## RUFY2, RUN and FYVE domain containing 2 in Sus scrofa

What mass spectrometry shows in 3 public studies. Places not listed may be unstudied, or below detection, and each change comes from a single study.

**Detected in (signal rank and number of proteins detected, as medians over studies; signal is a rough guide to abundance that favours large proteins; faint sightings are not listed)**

- pancreas | no. 1900 of 6900 (1 study)
- caudate nucleus | no. 1800 of 5100 (1 study)
- cerebral cortex | no. 1800 of 4600 (1 study)
- pancreatic ductal organoids | no. 4300 of 8300 (1 study)